Bos taurus MAP2K3 protein (MAP2K3)

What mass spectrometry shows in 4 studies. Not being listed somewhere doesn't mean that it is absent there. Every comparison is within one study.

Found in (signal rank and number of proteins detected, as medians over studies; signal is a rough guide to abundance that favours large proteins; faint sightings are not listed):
* MDBK cells (Bos taurus with Caprine alphaherpesvirus 1) | no. 1500 of 3100 (1 study)
* MDBK cells | no. 1500 of 3100 (1 study)
* rumen epithelium | no. 1600 of 3000 (1 study)
* myoblasts | no. 2200 of 4800 (1 study)
* kidney | no. 3500 of 5200 (1 study)

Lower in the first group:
* primary bovine myoblast lines derived from skeletal muscle and expanded in culture; conventional differentiation medium vs undifferentiated myoblasts in myoblast medium: 1.5x (n=2)